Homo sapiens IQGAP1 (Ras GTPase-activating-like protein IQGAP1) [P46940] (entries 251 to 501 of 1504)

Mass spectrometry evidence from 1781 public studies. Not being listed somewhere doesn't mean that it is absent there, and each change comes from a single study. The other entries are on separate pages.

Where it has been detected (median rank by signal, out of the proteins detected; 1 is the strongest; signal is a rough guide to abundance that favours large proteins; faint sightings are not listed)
• SD-1 cells  rank 130 of 5700 (1 study)
• N/TERT-1 keratinocytes  rank 140 of 6900 (1 study)
• HaCaT cells  rank 88 of 2500 (9 studies, middle half 58 to 130)
• pancreatic duct-like organoids  rank 130 of 5200 (2 studies, 99 to 160)
• fibroblasts  rank 140 of 5700 (6 studies, 31 to 330)
• stem cell-derived cerebral organoids  rank 140 of 5600 (1 study)
• KGN cells  rank 120 of 4100 (3 studies, 44 to 180)
• CD34+ hematopoietic stem/progenitor cells  rank 150 of 7000 (1 study)
• JSQ-3 cells  rank 100 of 3300 (1 study)
• OECM-1 cells  rank 150 of 6700 (1 study)
• pancreatic tumor  rank 160 of 7600 (3 studies, 63 to 210)
• kidney cortex  rank 100 of 3100 (3 studies, 85 to 240)
• MDA-MB-435 cells  rank 83 of 2000 (1 study)
• nasal epithelium ALI culture  rank 120 of 4300 (1 study)
• cartilage  rank 47 of 620 (1 study)
• HUVEC-CS cells  rank 140 of 5900 (1 study)
• SUM159PT cells  rank 140 of 5600 (6 studies, 44 to 560)
• THP-1 cells  rank 130 of 4400 (20 studies, middle half 71 to 400)
• colon  rank 120 of 4300 (9 studies, middle half 100 to 320)
• RPE1 cells  rank 100 of 3000 (6 studies, 51 to 280)
• peripheral blood leukemia cells  rank 140 of 5600 (3 studies, 100 to 240)
• MOLT-4 cells  rank 140 of 5600 (2 studies)
• ARPE-19 cells  rank 160 of 6600 (2 studies, 26 to 290)
• colorectal tumor  rank 120 of 4000 (5 studies, 72 to 470)
• nasal epithelium ALI culture (Homo sapiens with Severe acute respiratory syndrome coronavirus 2)  rank 130 of 4300 (1 study)
• pancreatic ductal adenocarcinoma xenograft (Homo sapiens with Mus musculus)  rank 100 of 2800 (1 study)
• air-liquid interface bronchial epithelial cultures (Homo sapiens with Rhinovirus C)  rank 87 of 1900 (1 study)
• metastatic pancreatic ductal adenocarcinoma tumor  rank 170 of 7000 (1 study)
• Calu-3 cells (Homo sapiens with Severe acute respiratory syndrome coronavirus 2)  rank 170 of 7400 (4 studies, 26 to 330)
• UT-7 cells  rank 150 of 5900 (1 study)
• MKN cells  rank 95 of 2200 (1 study)
• MDA-MB-231 cells  rank 130 of 4100 (40 studies, middle half 72 to 260)
• limbal epithelial stem cells  rank 130 of 4100 (1 study)
• endometrial stromal cells  rank 73 of 1300 (1 study)
• NCI-H1975 cells  rank 150 of 5500 (2 studies, 89 to 220)
• AsPC-1 cells  rank 130 of 4000 (3 studies, 70 to 160)
• peripheral blood AML blasts  rank 150 of 5500 (1 study)
• WPMY-1 cells  rank 120 of 3100 (1 study)
• KG-1 cells  rank 160 of 6000 (1 study)
• Capan-2 cells  rank 100 of 2400 (3 studies, 100 to 140)
• umbilical cord blood  rank 100 of 2200 (1 study)
• bone marrow mesenchymal progenitor cells  rank 130 of 3500 (1 study)
• BPH1 cells  rank 86 of 1600 (1 study)
• monocytes  rank 120 of 2900 (4 studies, 49 to 170)
• skin organoid epidermis  rank 180 of 7100 (1 study)
• Hep3B2.1-7 cells  rank 180 of 6600 (1 study)
• SQ20B cells  rank 120 of 3200 (1 study)
• U2OS cells  rank 150 of 4800 (20 studies, middle half 86 to 390)
• cultured breast cell line  rank 180 of 6900 (1 study)
• EOL-1 cells  rank 170 of 5900 (1 study)
• HFF-1 cells (Homo sapiens with Monkeypox virus)  rank 120 of 3000 (1 study)
• A431/CCKBR cells  rank 130 of 3500 (1 study)
• ECRF24 cells  rank 130 of 3300 (1 study)
• pancreatic islets  rank 150 of 4700 (3 studies, 100 to 330)
• iPS cells  rank 130 of 3400 (5 studies, 80 to 390)
• NT2-D1 cells  rank 160 of 4800 (1 study)
• ERα-CALUX cells  rank 160 of 4700 (1 study)
• infrarenal aorta  rank 110 of 2300 (1 study)
• epidermis  rank 99 of 1900 (5 studies, 71 to 130)
• 293T cells (Homo sapiens with Severe acute respiratory syndrome coronavirus 2)  rank 200 of 7600 (1 study)
• AML blasts  rank 180 of 5800 (2 studies, 100 to 250)
• gastric tumor tissue  rank 89 of 1500 (1 study)
• pancreatic ductal adenocarcinoma cells  rank 89 of 1400 (1 study)
• paraganglioma  rank 140 of 3500 (1 study)
• glioma stem cells  rank 200 of 7000 (3 studies, 140 to 400)
• HPAC cells  rank 120 of 2400 (3 studies, 100 to 150)
• outer annulus fibrosus  rank 93 of 1500 (1 study)
• monocyte-derived macrophages  rank 150 of 3900 (10 studies, middle half 44 to 180)
• BLM cells  rank 210 of 7700 (1 study)
• brown adipocytes  rank 130 of 3100 (1 study)
• colon goblet cells  rank 200 of 6800 (1 study)
• MIA PaCa-2 cells  rank 170 of 5100 (13 studies, middle half 150 to 540)
• HL-60 cells  rank 160 of 4600 (6 studies, 48 to 630)
• cancer-associated fibroblasts  rank 200 of 6700 (2 studies, 42 to 360)
• HFF-1 cells  rank 170 of 4700 (4 studies, 62 to 280)
• OCI-AML3 cells  rank 160 of 4300 (3 studies, 100 to 520)
• stem cell-derived cardiomyocyte aggregates  rank 150 of 4000 (1 study)
• HT-1080 cells  rank 170 of 5000 (5 studies, 71 to 390)
• ALL-SIL cells  rank 140 of 3300 (1 study)
• WM-266-4 cells  rank 120 of 2500 (1 study)
• SK-MEL-147 cells  rank 220 of 8000 (1 study)
• glioblastoma tumor  rank 140 of 3100 (1 study)
• carotid atherosclerotic plaque  rank 140 of 3000 (2 studies, 23 to 250)
• bone marrow mesenchymal stromal cells  rank 170 of 4800 (2 studies, 39 to 310)
• breast tumor  rank 140 of 3200 (9 studies, middle half 85 to 370)
• intervertebral disc (Homo sapiens with Mycobacterium tuberculosis)  rank 93 of 1400 (1 study)
• vertebra  rank 190 of 5700 (1 study)
• colorectal adenoma  rank 180 of 5200 (2 studies, 170 to 190)
• patient-derived tumoroids  rank 210 of 6600 (1 study)
• HPB-ALL cells  rank 150 of 3200 (1 study)
• SKM-1 cells  rank 200 of 6000 (1 study)
• iPSC-derived neuronal cells  rank 230 of 7600 (1 study)
• Calu-3 cells  rank 220 of 7400 (2 studies, 130 to 320)
• hCMEC/D3 cells  rank 190 of 5500 (2 studies, 40 to 350)
• placental villi  rank 150 of 3200 (1 study)
• SIG-M5 cells  rank 200 of 5800 (1 study)
• D283 Med cells  rank 260 of 9600 (1 study)
• MFM223 and MDA-MB-231 cells  rank 220 of 6900 (1 study)
• spleen  rank 150 of 3200 (1 study)
• SEM cells  rank 240 of 8100 (1 study)
• HSMM-C3 cells  rank 170 of 4100 (1 study)
• esophageal epithelium  rank 130 of 2500 (1 study)
• HCT116 cells  rank 190 of 5100 (34 studies, middle half 120 to 290)
• lung  rank 150 of 3100 (11 studies, middle half 86 to 250)
• blood neutrophils  rank 160 of 3500 (10 studies, middle half 68 to 200)
• Ishikawa cells  rank 200 of 5400 (2 studies, 56 to 340)
• CFPAC-1 cells  rank 130 of 2200 (2 studies, 120 to 130)
• BeWo b30 cells  rank 170 of 4000 (1 study)
• HCC38 cells  rank 84 of 960 (1 study)
• pancreatic tumor stroma  rank 120 of 1900 (1 study)
• urinary bladder  rank 150 of 3100 (2 studies, 90 to 210)
• hepatic progenitor cells  rank 160 of 3400 (1 study)
• RD cells (Homo sapiens with Enterovirus A71)  rank 140 of 2600 (1 study)
• KG-1a cells  rank 210 of 6000 (1 study)
• CD4+ T cells  rank 140 of 2700 (5 studies, 68 to 1500)
• midbrain organoids  rank 220 of 6300 (1 study)
• mammary xenograft tumor (Homo sapiens with Mus musculus)  rank 250 of 8100 (1 study)
• gastric tumor tissue immune cells  rank 110 of 1600 (1 study)
• placental villi (Homo sapiens with Zika virus)  rank 160 of 3200 (1 study)
• SET-2 cells  rank 210 of 5900 (1 study)
• breast  rank 130 of 2300 (6 studies, 58 to 370)
• DKFZ-BT40 cells  rank 210 of 5600 (1 study)
• small airway  rank 140 of 2600 (1 study)
• ACHN cells  rank 160 of 3400 (1 study)
• iPSC-derived cardioids  rank 190 of 4600 (1 study)
• exocrine pancreas parenchyma  rank 140 of 2500 (1 study)
• HPAF-II cells  rank 150 of 2700 (3 studies, 110 to 160)
• embryo  rank 98 of 1200 (1 study)
• uterosacral ligament  rank 84 of 870 (1 study)
• transplanted colon organoids  rank 200 of 4700 (1 study)
• PC-3 cells  rank 220 of 5800 (10 studies, middle half 140 to 480)
• 92-1 cells  rank 160 of 2900 (1 study)
• HPNE cells  rank 200 of 4900 (1 study)
• EA.hy926 cells  rank 260 of 7900 (2 studies, 200 to 310)
• A549-ACE2 cells (Homo sapiens with Severe acute respiratory syndrome coronavirus 2)  rank 220 of 5700 (3 studies, 68 to 400)
• A549-ACE2 cells  rank 220 of 5700 (3 studies, 74 to 400)
• meningioma  rank 96 of 1100 (3 studies, 75 to 300)
• pancreas  rank 180 of 3600 (6 studies, 110 to 340)
• Huh7 cells (Homo sapiens with Severe acute respiratory syndrome coronavirus 2)  rank 230 of 5900 (2 studies, 80 to 370)
• 2102Ep cells  rank 170 of 3200 (1 study)
• MCF7 cells  rank 190 of 4100 (38 studies, middle half 84 to 460)
• pelvis  rank 220 of 5400 (1 study)
• SW480 and SW620 cells  rank 180 of 3700 (1 study)
• PLB-985 cells  rank 230 of 5900 (1 study)
• HUVEC  rank 240 of 6000 (7 studies, 35 to 500)
• LN-229 cells  rank 140 of 2000 (2 studies, 99 to 170)
• MOLT-16 cells  rank 180 of 3400 (1 study)
• ME-1 cells  rank 230 of 5800 (1 study)
• gingival fibroblasts (Homo sapiens with Human alphaherpesvirus 1)  rank 220 of 5200 (1 study)
• Kasumi-1 cells  rank 210 of 4500 (3 studies, 76 to 210)
• OCI-AML5 cells  rank 240 of 5900 (1 study)
• U1 cells (Homo sapiens with Human immunodeficiency virus 1)  rank 250 of 6400 (1 study)
• endothelial colony forming cells  rank 280 of 8300 (1 study)
• LNCaP-abl cells  rank 130 of 1900 (1 study)
• maternal-fetal contact region  rank 110 of 1200 (1 study)
• triple-negative breast cancer cells  rank 150 of 2300 (1 study)
• iPSC-derived astrocytes  rank 260 of 6800 (4 studies, 120 to 480)
• LX-2 cells  rank 270 of 7300 (2 studies, 260 to 280)
• LPS141 cells  rank 260 of 6600 (1 study)
• lymph node  rank 140 of 2000 (1 study)
• adipocytes  rank 190 of 3700 (2 studies, 130 to 250)
• UM-UC-3 cells  rank 200 of 4100 (2 studies, 100 to 300)
• MKN45 cells  rank 160 of 2400 (1 study)
• microglia  rank 270 of 7200 (1 study)
• JeKo-1 cells  rank 240 of 5500 (1 study)
• mammary gland  rank 99 of 950 (1 study)
• liver metastasis  rank 270 of 7000 (1 study)
• granulosa cells  rank 210 of 4000 (4 studies, 61 to 410)
• PeTa cells  rank 200 of 3700 (1 study)
• adrenal medulla  rank 160 of 2400 (1 study)
• MKL-1 cells (Homo sapiens with Merkel cell polyomavirus)  rank 210 of 3900 (1 study)
• colon submucosa/wall  rank 180 of 3000 (1 study)
• oral squamous cell carcinoma  rank 220 of 4600 (1 study)
• embryoid bodies  rank 280 of 7200 (1 study)
• P12-ICHIKAWA cells  rank 190 of 3300 (1 study)
• myoblasts  rank 170 of 2700 (2 studies, 78 to 270)
• H1792 cells  rank 180 of 2900 (1 study)
• cholangiocytes  rank 290 of 7500 (1 study)
• ChiPS4 cells  rank 210 of 3900 (1 study)
• NCI-H1650 cells  rank 200 of 3300 (1 study)
• HPDE cells  rank 170 of 2500 (1 study)
• Expi293F cells  rank 200 of 3400 (1 study)
• ocular surface  rank 140 of 1600 (1 study)
• OCI-AML2 cells  rank 250 of 5200 (2 studies, 220 to 280)
• skull  rank 220 of 4200 (2 studies, 210 to 230)
• BT-474 cells  rank 260 of 5800 (4 studies, 48 to 550)
• skin  rank 140 of 1800 (15 studies, middle half 88 to 260)
• upper respiratory tract swabs (Homo sapiens with Severe acute respiratory syndrome coronavirus 2)  rank 120 of 1200 (1 study)
• aortic endothelial cells  rank 270 of 6100 (2 studies, 58 to 480)
• olfactory neuroepithelial cells  rank 190 of 2900 (1 study)
• blood outgrowth endothelial cells  rank 310 of 8300 (1 study)
• ileal surface epithelium  rank 110 of 1100 (1 study)
• BT40 cells  rank 240 of 4600 (1 study)
• CD34+ bone marrow cells  rank 220 of 4100 (1 study)
• T47D cells  rank 230 of 4300 (8 studies, middle half 94 to 450)
• Huh7 cells (Homo sapiens with SARS coronavirus)  rank 280 of 6500 (1 study)
• keratinocytes  rank 220 of 4000 (5 studies, 80 to 320)
• SF188 cells  rank 180 of 2800 (1 study)
• H1688 cells  rank 160 of 2200 (1 study)
• jejunal enteroids  rank 290 of 6700 (1 study)
• gastric tumor stroma  rank 140 of 1500 (1 study)
• NUGC cells  rank 170 of 2200 (1 study)
• Huh7 cells (Homo sapiens with MERS coronavirus)  rank 300 of 6900 (1 study)
• esophagus  rank 190 of 2800 (6 studies, 43 to 450)
• lung endothelial cells  rank 330 of 8500 (1 study)
• CHLA-266 cells  rank 190 of 2700 (1 study)
• 293T cells  rank 270 of 5400 (2 studies, 200 to 330)
• HBLAK cells  rank 180 of 2400 (1 study)
• leukocytes  rank 110 of 880 (1 study)
• cardiac endothelial cells  rank 340 of 8400 (1 study)
• peripheral blood leukocytes  rank 240 of 4100 (1 study)
• kidney endothelial cells  rank 340 of 8500 (1 study)
• cancer cell lines  rank 310 of 6900 (2 studies, 28 to 590)
• fibroblastic foci  rank 170 of 2000 (2 studies, 92 to 240)
• SW48 cells  rank 220 of 3400 (1 study)
• OCI cells  rank 200 of 2900 (1 study)
• thoracic aorta  rank 310 of 6800 (1 study)
• Panc-1 cells  rank 270 of 5300 (9 studies, middle half 99 to 510)
• KM12C cells  rank 310 of 6800 (1 study)
• WaGa cells (Homo sapiens with Merkel cell polyomavirus)  rank 240 of 4200 (1 study)
• cardiac fibroblasts  rank 220 of 3200 (2 studies, 51 to 380)
• CD8+ T cells  rank 180 of 2400 (4 studies, 56 to 290)
• CHP-212 cells  rank 170 of 1900 (1 study)
• glioblastoma cells  rank 230 of 3600 (7 studies, 26 to 730)
• ascending colon  rank 180 of 2300 (1 study)
• A375 cells  rank 280 of 5500 (15 studies, middle half 180 to 740)
• pelvis bone marrow  rank 280 of 5500 (1 study)
• dermal fibroblasts  rank 280 of 5300 (10 studies, middle half 160 to 300)
• articular chondrocytes  rank 240 of 4000 (2 studies, 210 to 280)
• lung adenocarcinoma cells  rank 290 of 5600 (3 studies, 200 to 650)
• C1R cells  rank 180 of 2200 (1 study)
• SW620 cells  rank 280 of 5000 (6 studies, 170 to 930)
• endometrium  rank 240 of 4000 (1 study)
• H441 cells  rank 340 of 7600 (3 studies, 280 to 590)
• HT-29 cells  rank 330 of 7100 (6 studies, 95 to 1100)
• HepAD38 cells  rank 260 of 4400 (1 study)
• liver endothelial cells  rank 360 of 8400 (1 study)
• LOUCY cells  rank 240 of 3600 (1 study)
• PEO1 cells  rank 310 of 6300 (1 study)
• DU145 cells  rank 310 of 6200 (2 studies, 260 to 370)
• monocyte-derived mature dendritic cells (Homo sapiens with Human alphaherpesvirus 1)  rank 250 of 3900 (1 study)
• SeAx cells  rank 240 of 3500 (1 study)
• white blood cells  rank 180 of 2100 (2 studies, 150 to 220)
• skeletal muscle myotubes  rank 240 of 3400 (2 studies, 19 to 460)
• SK-N-SH cells (Homo sapiens with Japanese encephalitis virus)  rank 230 of 3200 (1 study)
• 786-O cells  rank 160 of 1600 (3 studies, 71 to 170)
• RCC4 cells  rank 320 of 6300 (1 study)
• tonsil  rank 240 of 3600 (2 studies, 220 to 270)
• RKO cells  rank 300 of 5200 (9 studies, middle half 250 to 420)
• SNU-387 cells  rank 320 of 6300 (2 studies, 290 to 360)
• mature monocyte-derived dendritic cells (Homo sapiens with human herpesvirus 1)  rank 250 of 3800 (1 study)